SPINT1 (Serine peptidase inhibitor, Kunitz type 1), Sus scrofa [F1SST4]

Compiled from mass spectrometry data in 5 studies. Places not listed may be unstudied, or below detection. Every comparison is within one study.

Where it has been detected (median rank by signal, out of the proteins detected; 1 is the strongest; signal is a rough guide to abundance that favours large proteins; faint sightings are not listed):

- anterior pituitary cells: no. 1700 of 6400 (1 study)
- jejunum: no. 1400 of 3500 (1 study)
- distal colon: no. 1700 of 3200 (1 study)
- ileum: no. 1800 of 3300 (1 study)
- stomach pylorus: no. 1800 of 3000 (1 study)
- stomach fundus: no. 1600 of 2400 (1 study)
- duodenum: no. 2100 of 3500 (1 study)
- pancreas: no. 3000 of 6900 (1 study)
- cecum: no. 2200 of 3500 (1 study)
- pancreatic ductal organoids: no. 3800 of 8300 (1 study)
- pituitary gland: no. 4400 of 6400 (1 study)